N-Acetylserylaspartic acid

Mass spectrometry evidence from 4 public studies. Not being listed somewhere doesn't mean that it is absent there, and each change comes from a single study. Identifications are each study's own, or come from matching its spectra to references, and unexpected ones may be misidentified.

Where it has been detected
  larva (Danio rerio)  1 study
  fibroblasts (Homo sapiens)  1 study
  skeletal muscle (Mus musculus)  1 study
  soft tissue sarcoma (Mus musculus)  1 study
  bone marrow-derived macrophages (Mus musculus)  1 study

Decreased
  LPS priming and ATP stimulation vs untreated — bone marrow-derived macrophages from mice, cultured with L929-conditioned medium — 3.9× (n=4)